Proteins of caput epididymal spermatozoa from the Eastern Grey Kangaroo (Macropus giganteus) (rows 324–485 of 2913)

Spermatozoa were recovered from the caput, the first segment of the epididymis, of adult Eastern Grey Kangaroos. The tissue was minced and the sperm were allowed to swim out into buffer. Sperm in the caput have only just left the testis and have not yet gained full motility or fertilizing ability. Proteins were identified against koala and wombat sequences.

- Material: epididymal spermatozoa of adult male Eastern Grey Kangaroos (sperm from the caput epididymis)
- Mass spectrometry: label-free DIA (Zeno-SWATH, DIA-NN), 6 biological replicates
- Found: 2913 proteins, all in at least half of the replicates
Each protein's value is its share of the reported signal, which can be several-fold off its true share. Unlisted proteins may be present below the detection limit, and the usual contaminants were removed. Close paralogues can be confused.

Gene,Protein id,Name,Matched species,Amount (%)
PRPS2,A0A4X2LYW5,Ribose-phosphate pyrophosphokinase 2,Vombatus ursinus,0.05
ME2,A0A4X2JWC4,Malic enzyme,Vombatus ursinus,0.049
CAND1,A0A4X2M5R9,Cullin associated and neddylation dissociated 1,Vombatus ursinus,0.049
ALDH1L1,A0A4X2LJJ5,10-formyltetrahydrofolate dehydrogenase,Vombatus ursinus,0.049
RPS8,A0A4X2LSX4,40S ribosomal protein S8,Vombatus ursinus,0.049
GDI1,A0A4X2LS30,Rab GDP dissociation inhibitor,Vombatus ursinus,0.049
MYH9,A0A4X2K1D1,Myosin-10,Vombatus ursinus,0.049
TRIM69,A0A6P5M2R2,E3 ubiquitin-protein ligase TRIM69 isoform X1,Phascolarctos cinereus,0.048
KRT8,A0A6P5ITK0,"Keratin, type II cytoskeletal 8",Phascolarctos cinereus,0.048
MSN,A0A6P5IL61,Moesin,Phascolarctos cinereus,0.048
ATP1A1,A0A4X2KGK6,Sodium/potassium-transporting ATPase subunit alpha,Vombatus ursinus,0.048
LOC110205510,A0A6P5JYP1,Probable inactive ribonuclease-like protein 12,Phascolarctos cinereus,0.048
MROH1,A0A4X2MEH6,Maestro heat like repeat family member 1,Vombatus ursinus,0.048
DNAH12,A0A4X2K2Q5,Dynein axonemal heavy chain 12,Vombatus ursinus,0.048
ATP2A2,A0A4X2K9X4,Calcium-transporting ATPase,Vombatus ursinus,0.048
PSMD13,A0A6P5JW06,26S proteasome non-ATPase regulatory subunit 13,Phascolarctos cinereus,0.048
PRDX3,A0A6P5KE76,"Thioredoxin-dependent peroxide reductase, mitochondrial",Phascolarctos cinereus,0.048
RPL34,A0A6P5LFC7,Large ribosomal subunit protein eL34,Phascolarctos cinereus,0.047
CCT6A,A0A4X2K401,Chaperonin containing TCP1 subunit 6B,Vombatus ursinus,0.047
SEC11C,A0A4X2K8E0,Signal peptidase complex catalytic subunit SEC11,Vombatus ursinus,0.047
DARS,A0A6P5MAA9,"Aspartate--tRNA ligase, cytoplasmic",Phascolarctos cinereus,0.047
PGM3,A0A6P5J3N4,Phosphoacetylglucosamine mutase,Phascolarctos cinereus,0.047
RAC1,A0A6P5IR45,small monomeric GTPase,Phascolarctos cinereus,0.047
GHITM,A0A6P5L3W2,Growth hormone-inducible transmembrane protein,Phascolarctos cinereus,0.046
ANXA13,A0A4X2LBU8,Annexin,Vombatus ursinus,0.046
TMED9,A0A6P5L8Y4,Transmembrane emp24 domain-containing protein 9 isoform X1,Phascolarctos cinereus,0.046
RPS15A,A0A6P5IFS3,Small ribosomal subunit protein uS8,Phascolarctos cinereus,0.046
HNRNPA3,A0A6P5KR47,Heterogeneous nuclear ribonucleoprotein A3,Phascolarctos cinereus,0.046
PRDX2,A0A4X2L5D4,Peroxiredoxin-2,Vombatus ursinus,0.046
ANXA11,A0A6P5LT16,Annexin,Phascolarctos cinereus,0.046
MLEC,A0A4X2K9V7,Malectin,Vombatus ursinus,0.045
PPP4C,A0A6P5LUX6,Serine/threonine-protein phosphatase,Phascolarctos cinereus,0.045
DAD1,A0A6P5M4M9,Dolichyl-diphosphooligosaccharide--protein glycosyltransferase subunit DAD1,Phascolarctos cinereus,0.045
EEF1G,A0A4X2JTJ6,Elongation factor 1-gamma,Vombatus ursinus,0.045
BCAP31,A0A4X2LTM3,B-cell receptor-associated protein,Vombatus ursinus,0.045
DBT,A0A6P5LC40,Dihydrolipoamide acetyltransferase component of pyruvate dehydrogenase complex,Phascolarctos cinereus,0.045
RPS9,A0A6P5LTI4,Small ribosomal subunit protein uS4,Phascolarctos cinereus,0.045
LOC114025710,A0A4X2KC38,"NADH dehydrogenase [ubiquinone] 1 alpha subcomplex subunit 10, mitochondrial",Vombatus ursinus,0.045
CPT2,A0A4X2LS20,"Carnitine O-palmitoyltransferase 2, mitochondrial",Vombatus ursinus,0.045
RPS25,A0A4X2K7Y1,40S ribosomal protein S25,Vombatus ursinus,0.045
PPP2R1A,A0A4X2KHI8,Protein phosphatase 2 scaffold subunit Aalpha,Vombatus ursinus,0.044
ERLEC1,A0A6P5L2G7,Endoplasmic reticulum lectin,Phascolarctos cinereus,0.044
LOC110218028,A0A6P5LD14,40S ribosomal protein S4,Phascolarctos cinereus,0.044
LOC110193499,A0A6P5IQ13,LOW QUALITY PROTEIN: ATP-binding cassette sub-family A member 3-like,Phascolarctos cinereus,0.044
ACADVL,A0A4X2K232,"Very long-chain specific acyl-CoA dehydrogenase, mitochondrial",Vombatus ursinus,0.044
RPL7A,A0A6P5JVK7,60S ribosomal protein L7a,Phascolarctos cinereus,0.044
NAXE,A0A4X2L441,NAD(P)H-hydrate epimerase,Vombatus ursinus,0.044
LOC114029390,A0A4X2LZF5,Syntaxin-7,Vombatus ursinus,0.043
PSMA7,A0A4X2LPU6,Proteasome subunit alpha type,Vombatus ursinus,0.043
PGP,A0A4X2KUB4,Glycerol-3-phosphate phosphatase,Vombatus ursinus,0.043
RPSA,A0A4X2M7L2,Small ribosomal subunit protein uS2,Vombatus ursinus,0.043
BANF1,A0A6P5IRW9,Barrier-to-autointegration factor,Phascolarctos cinereus,0.043
NDUFB4,A0A4X2K3L6,NADH dehydrogenase [ubiquinone] 1 beta subcomplex subunit 4,Vombatus ursinus,0.043
CCT5,A0A6P5LVC5,T-complex protein 1 subunit epsilon,Phascolarctos cinereus,0.043
MTCH2,A0A4X2KU09,Mitochondrial carrier homolog 2,Vombatus ursinus,0.042
SLC35B2,A0A4X2K294,Adenosine 3'-phospho 5'-phosphosulfate transporter 1,Vombatus ursinus,0.042
DSTN,A0A4X2KB38,"Destrin, actin depolymerizing factor",Vombatus ursinus,0.042
PRDX1,A0A6P5KE32,Peroxiredoxin-1,Phascolarctos cinereus,0.042
ACADS,A0A6P5M573,"Short-chain specific acyl-CoA dehydrogenase, mitochondrial",Phascolarctos cinereus,0.042
UBA1,A0A6P5JLV7,Ubiquitin-like modifier-activating enzyme 1,Phascolarctos cinereus,0.042
ELOC,A0A6P5J025,Elongin-C,Phascolarctos cinereus,0.042
PRPS1,A0A6P5IP74,Ribose-phosphate pyrophosphokinase 1,Phascolarctos cinereus,0.042
POR,A0A4X2K2L8,NADPH--cytochrome P450 reductase,Vombatus ursinus,0.042
CNDP2,A0A4X2LW73,Cytosolic non-specific dipeptidase,Vombatus ursinus,0.042
MYOF,A0A4X2LVY5,Myoferlin,Vombatus ursinus,0.041
XPNPEP1,A0A6P5KGQ7,Xaa-Pro aminopeptidase 1,Phascolarctos cinereus,0.041
NDUFB3,A0A6P5IWW1,NADH dehydrogenase [ubiquinone] 1 beta subcomplex subunit 3,Phascolarctos cinereus,0.041
GPD1,A0A6P5IT09,Glycerol-3-phosphate dehydrogenase [NAD(+)],Phascolarctos cinereus,0.041
CFL1,A0A4X2JUZ4,Cofilin 1,Vombatus ursinus,0.041
CFAP20,A0A4X2MF31,Cilia and flagella associated protein 20,Vombatus ursinus,0.041
DNAH8,A0A4X2LYK9,Dynein axonemal heavy chain 8,Vombatus ursinus,0.041
SLC25A11,A0A4X2JRE5,Mitochondrial 2-oxoglutarate/malate carrier protein,Vombatus ursinus,0.04
CUNH9orf24,A0A6P5IVN0,Spermatid-specific manchette-related protein 1 isoform X1,Phascolarctos cinereus,0.04
PSMA1,A0A4X2KDF5,Proteasome subunit alpha type,Vombatus ursinus,0.04
TUFM,A0A4X2KG33,"Elongation factor Tu, mitochondrial",Vombatus ursinus,0.04
MMUT,A0A4X2JYY3,"Methylmalonyl-CoA mutase, mitochondrial",Vombatus ursinus,0.04
LOC110204174,A0A6P5JWB7,transketolase,Phascolarctos cinereus,0.04
RPL12,A0A4X2L8L8,Large ribosomal subunit protein uL11,Vombatus ursinus,0.04
ST13,A0A4X2K143,ST13 Hsp70 interacting protein,Vombatus ursinus,0.04
PSMB1,A0A6P5J9A3,Proteasome subunit beta,Phascolarctos cinereus,0.04
RACK1,A0A4X2LPT4,Small ribosomal subunit protein RACK1,Vombatus ursinus,0.04
CCT2,A0A4X2K5T0,T-complex protein 1 subunit beta,Vombatus ursinus,0.039
ERLIN2,A0A4X2KYZ7,Erlin,Vombatus ursinus,0.039
LOC110220707,A0A6P5LWP9,Fibrous sheath CABYR-binding protein-like,Phascolarctos cinereus,0.039
SORD,A0A4X2K166,Sorbitol dehydrogenase,Vombatus ursinus,0.039
RPS6,A0A6P5IWT8,40S ribosomal protein S6,Phascolarctos cinereus,0.039
PDK3,A0A4X2KWA3,Protein-serine/threonine kinase,Vombatus ursinus,0.039
RPL8,A0A4X2MFL8,Large ribosomal subunit protein uL2,Vombatus ursinus,0.039
RPS3,A0A6P5KKS3,Small ribosomal subunit protein uS3,Phascolarctos cinereus,0.039
RPS13,A0A4X2KEQ7,Small ribosomal subunit protein uS15,Vombatus ursinus,0.039
AKAP3,A0A4X2KD63,A-kinase anchoring protein 3,Vombatus ursinus,0.039
LOC110220921,A0A6P5LQZ2,Alpha-1-antichymotrypsin-like,Phascolarctos cinereus,0.039
SUB1,A0A4X2K8E7,Activated RNA polymerase II transcriptional coactivator p15,Vombatus ursinus,0.039
LOC114034511,A0A4X2KQE8,Mitochondrial dicarboxylate carrier,Vombatus ursinus,0.039
IMPA1,A0A6P5KZL4,Inositol-1-monophosphatase,Phascolarctos cinereus,0.039
RPS11,A0A6P5LN32,Small ribosomal subunit protein uS17,Phascolarctos cinereus,0.039
PGAM1,A0A6P5LAM2,Phosphoglycerate mutase,Phascolarctos cinereus,0.038
WDR1,A0A6P5KS21,WD repeat-containing protein 1,Phascolarctos cinereus,0.038
NFS1,A0A4X2LUK5,Cysteine desulfurase,Vombatus ursinus,0.038
CLPP,A0A4X2ME57,ATP-dependent Clp protease proteolytic subunit,Vombatus ursinus,0.038
CTSC,A0A6P5KXP7,Dipeptidyl peptidase 1,Phascolarctos cinereus,0.038
ANXA4,A0A4X2L420,Annexin,Vombatus ursinus,0.038
PFKFB2,A0A6P5LMP6,"6-phosphofructo-2-kinase/fructose-2,6-bisphosphatase 2",Phascolarctos cinereus,0.038
RPS26,A0A6P5KL16,40S ribosomal protein S26,Phascolarctos cinereus,0.038
XPO7,A0A4X2KK23,Exportin 7,Vombatus ursinus,0.038
ALDH5A1,A0A4X2JPM9,Succinate-semialdehyde dehydrogenase,Vombatus ursinus,0.038
RPL18A,A0A6P5M8I6,60S ribosomal protein L18a,Phascolarctos cinereus,0.038
BCS1L,A0A4X2K0D8,Mitochondrial chaperone BCS1,Vombatus ursinus,0.038
SQOR,A0A6P5M8W6,"Sulfide:quinone oxidoreductase, mitochondrial",Phascolarctos cinereus,0.037
REEP5,A0A4X2L772,Receptor expression-enhancing protein,Vombatus ursinus,0.037
LOC110208894,A0A6P5KB90,Pantetheinase,Phascolarctos cinereus,0.037
LOC114046127,A0A4X2LZE2,ATP-dependent (S)-NAD(P)H-hydrate dehydratase,Vombatus ursinus,0.037
ALDH9A1,A0A6P5JK59,4-trimethylaminobutyraldehyde dehydrogenase,Phascolarctos cinereus,0.037
ATP6V1A,A0A4X2L2F9,V-type proton ATPase catalytic subunit A,Vombatus ursinus,0.037
WDR77,A0A4X2KHW7,Methylosome protein WDR77,Vombatus ursinus,0.037
KRT18,A0A4X2KYL2,Keratin 18,Vombatus ursinus,0.037
LOC114047387,A0A4X2LKX6,Proteasome subunit beta,Vombatus ursinus,0.037
RRAS2,A0A6P5LRK2,Ras-related protein R-Ras2 isoform X1,Phascolarctos cinereus,0.037
LYRM4,A0A4X2K0T3,LYR motif containing 4,Vombatus ursinus,0.037
TMED2,A0A4X2JZL3,Transmembrane p24 trafficking protein 2,Vombatus ursinus,0.037
NUCB2,A0A4X2KEZ8,Nucleobindin 2,Vombatus ursinus,0.037
RPL13,A0A6P5KJJ4,60S ribosomal protein L13,Phascolarctos cinereus,0.036
LAP3,A0A4X2JUL5,Cytosol aminopeptidase,Vombatus ursinus,0.036
GOLM2,A0A4X2KD02,Protein GOLM2,Vombatus ursinus,0.036
MOGS,A0A6P5LY69,Mannosyl-oligosaccharide glucosidase,Phascolarctos cinereus,0.036
SPR,A0A4X2JM94,Sepiapterin reductase,Vombatus ursinus,0.036
TPP2,A0A4X2LNY5,Tripeptidyl-peptidase 2,Vombatus ursinus,0.036
PRKAR2B,A0A4X2KUV5,cAMP-dependent protein kinase type II regulatory subunit,Vombatus ursinus,0.036
LOC110218806,A0A6P5LGH3,Thioredoxin,Phascolarctos cinereus,0.036
MROH2B,A0A4X2JQI7,Maestro heat like repeat family member 2B,Vombatus ursinus,0.036
ILF3,A0A4X2MDH1,Interleukin enhancer binding factor 3,Vombatus ursinus,0.036
ASAH1,A0A6P5JDM9,Acid ceramidase,Phascolarctos cinereus,0.036
SLC46A2,A0A4X2K6Y1,Solute carrier family 46 member 2,Vombatus ursinus,0.036
LOC110193114,A0A6P5IGX0,"Very long-chain specific acyl-CoA dehydrogenase, mitochondrial",Phascolarctos cinereus,0.036
PI16,A0A6P5LAD6,Peptidase inhibitor 16,Phascolarctos cinereus,0.035
CISD2,A0A4X2JVN6,CDGSH iron-sulfur domain-containing protein 2,Vombatus ursinus,0.035
VIM,A0A6P5IK73,Vimentin,Phascolarctos cinereus,0.035
ALDH4A1,A0A6P5J3D5,Multifunctional fusion protein,Phascolarctos cinereus,0.035
HAGH,A0A4X2KY59,"Hydroxyacylglutathione hydrolase, mitochondrial",Vombatus ursinus,0.035
PSMA6,A0A4X2LRN0,Proteasome subunit alpha type,Vombatus ursinus,0.035
CPQ,A0A6P5IU26,Carboxypeptidase Q,Phascolarctos cinereus,0.035
RPS20,A0A6P5LZJ0,Small ribosomal subunit protein uS10,Phascolarctos cinereus,0.035
YWHAB,A0A4X2JYW5,Tyrosine 3-monooxygenase/tryptophan 5-monooxygenase activation protein beta,Vombatus ursinus,0.035
NIPSNAP2,A0A6P5LZI5,Protein NipSnap homolog 2 isoform X1,Phascolarctos cinereus,0.035
CHDH,A0A4X2L422,Choline dehydrogenase,Vombatus ursinus,0.034
LOC114049903,A0A4X2LJJ4,"Isoleucine--tRNA ligase, mitochondrial",Vombatus ursinus,0.034
NDUFS1,A0A4X2K3G3,"NADH-ubiquinone oxidoreductase 75 kDa subunit, mitochondrial",Vombatus ursinus,0.034
LOC114032431,A0A4X2M4U4,Carboxylic ester hydrolase,Vombatus ursinus,0.034
NDUFS3,A0A4X2KLH1,"NADH dehydrogenase [ubiquinone] iron-sulfur protein 3, mitochondrial",Vombatus ursinus,0.034
SRI,A0A4X2M8A3,Sorcin,Vombatus ursinus,0.034
STK3,A0A4X2KH37,Serine/threonine-protein kinase 3,Vombatus ursinus,0.034
SCCPDH,A0A6P5JVT8,Saccharopine dehydrogenase-like oxidoreductase,Phascolarctos cinereus,0.034
NDUFV1,A0A4X2M7R3,"NADH dehydrogenase [ubiquinone] flavoprotein 1, mitochondrial",Vombatus ursinus,0.034
H2AZ2,A0A4X2JYA7,,Vombatus ursinus,0.034
RPLP0,A0A6P5M545,60S acidic ribosomal protein P0,Phascolarctos cinereus,0.034
DCN,A0A6P5LU77,Decorin,Phascolarctos cinereus,0.033
UQCRQ,A0A4X2K5J0,Cytochrome b-c1 complex subunit 8,Vombatus ursinus,0.033
NDUFS4,A0A4X2LUM6,"NADH dehydrogenase [ubiquinone] iron-sulfur protein 4, mitochondrial",Vombatus ursinus,0.033
ACTN4,A0A4X2MA98,Actinin alpha 4,Vombatus ursinus,0.033
TALDO1,A0A6P5JUH8,Transaldolase,Phascolarctos cinereus,0.033
SYNGR2,A0A4X2KWD0,Synaptogyrin,Vombatus ursinus,0.033
GDPD1,A0A4X2KXI0,Glycerophosphodiester phosphodiesterase domain containing 1,Vombatus ursinus,0.033